== Disks large homolog 5 (Dlg5), Mus musculus ==

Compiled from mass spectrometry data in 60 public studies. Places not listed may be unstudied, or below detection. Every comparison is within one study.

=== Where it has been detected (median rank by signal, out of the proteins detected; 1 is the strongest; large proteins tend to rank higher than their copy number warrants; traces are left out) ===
- pelvis [no. 490 of 6100 (1 study)]
- cone photoreceptors [no. 350 of 1100 (1 study)]
- forearm bone [no. 1100 of 6400 (1 study)]
- glomeruli [no. 1700 of 9700 (1 study)]
- calvaria [no. 1400 of 4600 (1 study)]
- anterior presomitic mesoderm [no. 1900 of 7800 (1 study)]
- femur [no. 1800 of 6200 (1 study)]
- posterior presomitic mesoderm [no. 2100 of 7800 (1 study)]
- somites [no. 2200 of 7800 (1 study)]
- podocytes [no. 2200 of 7400 (1 study)]
- MH22a cells [no. 2100 of 6300 (1 study)]
- embryonic fibroblasts [no. 2600 of 6800 (5 studies, 1900 to 4500)]
- cortical neurons [no. 3100 of 8600 (1 study)]
- cortical astrocytes [no. 2900 of 6500 (1 study)]
- MIN6 cells [no. 3300 of 8300 (1 study)]
- fibroblasts [no. 3700 of 7900 (1 study)]
- primary neurons [no. 3900 of 9200 (1 study)]
- skin fibroblasts [no. 3100 of 5400 (1 study)]
- cortical GFP-negative cells [no. 3000 of 4700 (1 study)]
- hippocampus [no. 3500 of 6300 (2 studies, 2600 to 4400)]
- left ventricle [no. 3100 of 4900 (1 study)]
- Hepa 1-6 cells [no. 4000 of 7800 (1 study)]
- brain [no. 4000 of 7600 (5 studies, 1500 to 4700)]
- cerebral cortex [no. 4300 of 8600 (1 study)]
- embryo head [no. 4000 of 7400 (1 study)]
- tenocytes [no. 3700 of 6200 (1 study)]
- striatum [no. 4500 of 8800 (1 study)]
- ML-1 cells [no. 4100 of 7000 (1 study)]
- embryonic stem cells [no. 4100 of 6700 (6 studies, 1700 to 4900)]
- NSC-34 cells [no. 4100 of 6300 (1 study)]
- hepatoma cells [no. 4800 of 8600 (1 study)]
- cytotoxic T cells [no. 4100 of 6000 (1 study)]
- liver [no. 4800 of 7500 (4 studies, 2900 to 6600)]
- glomerulus [no. 4800 of 7400 (2 studies, 4100 to 5500)]
- kidney [no. 5500 of 9200 (2 studies, 4600 to 6400)]
- C2C12 cells [no. 4900 of 7200 (1 study)]
- lung [no. 6700 of 9700 (1 study)]

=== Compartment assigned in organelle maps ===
- plasma membrane [cortical neurons]

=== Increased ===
- liver of male C57BL/6 mice; NPLC0393 vs no NPLC0393, both with CCl4: 1.6-fold (n=3)
- subcutaneous white adipose tissue of male C57BL/6J mice; cold (5 °C) vs thermoneutral (30 °C), 3 weeks: 2.7-fold (n=5)

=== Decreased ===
- mouse embryonic stem cells (E14TG2a) differentiated towards epiblast-like cells; 48 h of epiblast-like cell induction vs untreated: 4.4-fold (n=4)
- mouse embryonic stem cells (E14TG2a) differentiated towards epiblast-like cells; 72 h of epiblast-like cell induction vs untreated: 5.1-fold (n=4)
- hypothalamus of male diet-induced obese C57BL/6J mice; GLP-1RA vs vehicle: 2-fold (n=5)
- kidney of mice with hepatocyte-specific Uox deletion and control mice; liver-specific Uox knockout vs control: 2.7-fold (n=6)

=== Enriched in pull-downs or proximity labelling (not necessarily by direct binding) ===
- streptavidin pull-downs of biotinylated proteins from mouse im-PSC-C2 pancreatic fibroblasts; BirA*-GIT1 proximity labelling vs BirA* alone: quantified only in GIT1 bait (n=3)
- streptavidin pull-downs of biotinylated proteins from mouse im-PSC-C2 pancreatic fibroblasts; BirA*-LPP proximity labelling vs BirA* alone: quantified only in LPP bait (n=3)
- streptavidin pull-downs of biotinylated proteins from mouse im-PSC-C2 pancreatic fibroblasts; BirA*-ponsin proximity labelling vs BirA* alone: quantified only in Ponsin bait (n=3)
- streptavidin pull-downs of biotinylated proteins from mouse im-PSC-C2 pancreatic fibroblasts; BirA*-TRIP6 proximity labelling vs BirA* alone: quantified only in TRIP6 bait (n=3)
- streptavidin pull-downs of biotinylated proteins from mouse im-PSC-C2 pancreatic fibroblasts; BirA*-p130Cas proximity labelling vs BirA* alone: quantified only in p130Cas bait (n=3)
- streptavidin pull-downs of TurboID-biotinylated proteins from mouse N2a neuroblastoma cells stably expressing TurboID, labelled with 50 µM biotin for 30 min; BIN1 isoform 1-TurboID vs cytosolic TurboID proximity labeling: 3.4-fold (n=3)
- anti-FLAG pull-downs from conditionally immortalized mouse podocytes (hsMPs) expressing 3XFLAG-tagged protein; 3XFLAG-YAP pull-down vs 3XFLAG-Ruby pull-down: quantified only in YAP bait (n=5)
- anti-FLAG pull-downs from conditionally immortalized mouse podocytes (hsMPs) expressing 3XFLAG-tagged protein; 3XFLAG-TAZ pull-down vs 3XFLAG-Ruby pull-down: quantified only in TAZ bait (n=5)

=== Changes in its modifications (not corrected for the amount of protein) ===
- S1115 phosphorylation (E9Q9R9): ULK1/ULK2 double knockout mouse embryonic fibroblasts; HBSS starvation (1 h) vs fed DMEM, in ULK1-re-expressing cells: 1.6-fold lower (n=5)
- S1115 phosphorylation (E9Q9R9): cultured hippocampal neurons from mouse embryos (DIV21); high KCl (56 mM, 5 min) vs low KCl (5.6 mM, 5 min): 1.8-fold lower (n=4)
- S1209 phosphorylation (E9Q9R9): mouse NMuMG mammary epithelial cells stably expressing the indicated construct; Fgfr2 lacking exon 18 vs full-length Fgfr2: 2-fold higher (n=4)
- S1209 phosphorylation (E9Q9R9): mouse NMuMG mammary epithelial cells stably expressing the indicated construct; Fgfr2 lacking exon 18 fused to Bicc1 vs full-length Fgfr2 fused to Bicc1: 1.8-fold higher (n=3)
- S1218 phosphorylation (E9Q9R9): mouse embryonic stem cells (E14TG2a) differentiated towards epiblast-like cells; 72 h of epiblast-like cell induction vs untreated: 3.1-fold lower (n=4)
- S1222 phosphorylation (E9Q9R9): mouse embryonic stem cells (E14TG2a) differentiated towards epiblast-like cells; 30 min of epiblast-like cell induction vs untreated: 3.4-fold lower (n=4)
- S1222 phosphorylation (E9Q9R9): mouse embryonic stem cells (E14TG2a) differentiated towards epiblast-like cells; 72 h of epiblast-like cell induction vs untreated: 5.1-fold lower (n=4)
- S1222 phosphorylation (E9Q9R9): mouse NMuMG mammary epithelial cells stably expressing the indicated construct; Fgfr2 lacking exon 18 overexpression vs GFP: quantified only in Fgfr2-dE18 (n=4)
- S1222 phosphorylation (E9Q9R9): mouse NMuMG mammary epithelial cells stably expressing the indicated construct; Fgfr2 lacking exon 18 vs full-length Fgfr2: quantified only in Fgfr2-dE18 (n=4)
- S1254 phosphorylation (E9Q9R9): Erk1-knockout, Erk2-null mouse embryonic stem cells expressing analogue-sensitive Erk2 Q103A and inducible cRAF-ErT2; 4OHT induction of cRAF-ErT2 (2 h) vs non-induced, both with DMSO: 1.6-fold lower (n=3)
- S1263 phosphorylation (E9Q9R9): mouse 3T3-L1 adipocytes differentiated in culture; dexamethasone vs untreated, both unstimulated: 1.6-fold lower (n=4)
- S1669 phosphorylation (E9Q9R9): quiescent primary lung fibroblasts from mice, grown to confluence in culture; 450 mOsm/l medium vs 350 mOsm/l control, both at 37 °C: 1.5-fold higher (n=2)
- S1669 phosphorylation (E9Q9R9): quiescent primary lung fibroblasts from mice, grown to confluence in culture; 32 °C vs 37 °C, both in 350 mOsm/l medium: 1.5-fold higher (n=2)
- S1700 phosphorylation (E9Q9R9): mouse NMuMG mammary epithelial cells stably expressing the indicated construct; Fgfr2 lacking exon 18 fused to Bicc1 vs full-length Fgfr2 fused to Bicc1: 1.6-fold higher (n=3)
- S1700 and/or S1702 phosphorylation (E9Q9R9): hippocampus of adult male C57BL/6N mice; pilocarpine-induced status epilepticus vs mock treatment, both 4 h after, diazepam given to both: 1.4-fold lower (n=4)
- S1702 phosphorylation (E9Q9R9): mouse NMuMG mammary epithelial cells stably expressing the indicated construct; Fgfr2 lacking exon 18 fused to Bicc1 vs full-length Fgfr2 fused to Bicc1: 1.6-fold higher (n=3)
- S1797 phosphorylation (E9Q9R9): quiescent primary lung fibroblasts from mice, grown to confluence in culture; 32 °C vs 37 °C, both in 350 mOsm/l medium: 1.9-fold higher (n=2)
- S264 phosphorylation (E9Q9R9): mouse NMuMG mammary epithelial cells stably expressing the indicated construct; Fgfr2 lacking exon 18 overexpression vs GFP: 1.8-fold higher (n=4)
- S264 phosphorylation (E9Q9R9): mouse NMuMG mammary epithelial cells stably expressing the indicated construct; Fgfr2 lacking exon 18 vs full-length Fgfr2: 1.6-fold higher (n=4)
- S295 phosphorylation (E9Q9R9): mouse embryonic stem cells (E14TG2a) differentiated towards epiblast-like cells; 72 h of epiblast-like cell induction vs untreated: 3.6-fold lower (n=4)
- S861 phosphorylation (E9Q9R9): mouse embryonic stem cells (E14TG2a) differentiated towards epiblast-like cells; 72 h of epiblast-like cell induction vs untreated: 10-fold lower (n=4)
- T842 phosphorylation (E9Q9R9): mouse embryonic stem cells (E14TG2a) differentiated towards epiblast-like cells; 72 h of epiblast-like cell induction vs untreated: 3.3-fold lower (n=4)
- T998 phosphorylation (E9Q9R9): mouse 3T3-L1 adipocytes differentiated in culture; dexamethasone vs untreated, both unstimulated: 4.3-fold lower (n=4)
- Y1243 phosphotyrosine (E9Q9R9): mouse NMuMG mammary epithelial cells stably expressing the indicated construct; Fgfr2 lacking exon 18 vs full-length Fgfr2: 1.8-fold higher (n=3)
- Y429 phosphotyrosine (E9Q9R9): mouse NMuMG mammary epithelial cells stably expressing the indicated construct; Fgfr2 lacking exon 18 vs full-length Fgfr2: quantified only in Fgfr2-dE18 (n=3)